Title: PC 22:5_20:4

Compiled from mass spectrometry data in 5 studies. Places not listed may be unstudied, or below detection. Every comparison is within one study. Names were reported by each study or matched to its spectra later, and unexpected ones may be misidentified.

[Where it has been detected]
U2OS cells (Homo sapiens)	1 study
MIA PaCa-2 cells (Homo sapiens)	1 study
blood plasma (Mus musculus)	1 study
bone marrow-derived macrophages (Mus musculus)	1 study
CD8+ T cells (Mus musculus)	1 study

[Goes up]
high-fat diet for 10 weeks vs chow diet, both in adult mice [blood plasma of male C57BL/6 mice]: 14× (n=10)